## Bos taurus TMED10 (Transmembrane emp24 domain-containing protein 10)

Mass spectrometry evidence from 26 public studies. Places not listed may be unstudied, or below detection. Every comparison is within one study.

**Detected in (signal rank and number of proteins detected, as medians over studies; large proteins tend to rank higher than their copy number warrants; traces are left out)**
* anterior pituitary [rank 190 of 3800 (1 study)]
* testis [rank 250 of 4400 (1 study)]
* embryo [rank 160 of 1700 (1 study)]
* granulosa cells [rank 260 of 4100 (1 study)]
* 8-12 cell embryo [rank 200 of 1600 (1 study)]
* cumulus cells [rank 310 of 2100 (1 study)]
* 4-6 cell embryo [rank 290 of 1600 (1 study)]
* oocytes [rank 170 of 560 (1 study)]
* peripheral blood lymphocytes [rank 330 of 1900 (1 study)]
* blastocyst [rank 390 of 2200 (2 studies, 350 to 420)]
* myoblasts [rank 580 of 4800 (1 study)]
* milk somatic cells [rank 380 of 1500 (1 study)]
* soft palate epithelial cells (Bos taurus with Foot-and-mouth disease virus) [rank 500 of 2400 (1 study)]
* corpus luteum [rank 430 of 1700 (1 study)]
* endometrial epithelial cells [rank 440 of 1700 (1 study)]
* kidney [rank 780 of 5200 (1 study)]
* arcuate nucleus [rank 1000 of 4300 (1 study)]
* rumen epithelium [rank 980 of 3000 (1 study)]
* liver [rank 480 of 720 (1 study)]
* MDBK cells (Bos taurus with Caprine alphaherpesvirus 1) [rank 1500 of 3100 (1 study)]
* submandibular gland [rank 1500 of 3100 (1 study)]
* MDBK cells [rank 1500 of 3100 (1 study)]

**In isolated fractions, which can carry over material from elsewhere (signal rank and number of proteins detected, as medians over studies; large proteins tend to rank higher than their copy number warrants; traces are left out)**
* liver, membranes [rank 150 of 1000 (1 study)]
* rod outer segments, membranes [rank 330 of 2900 (1 study)]
* uterine fluid, extracellular vesicles [rank 320 of 1600 (2 studies, 220 to 420)]
* heart, mitochondria [rank 670 of 3500 (1 study)]

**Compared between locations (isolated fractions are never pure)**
* insoluble fraction of lens cortex fiber cells from bovine lenses; outer cortex region 1 vs outer cortex region 2: 2.1x higher (n=4)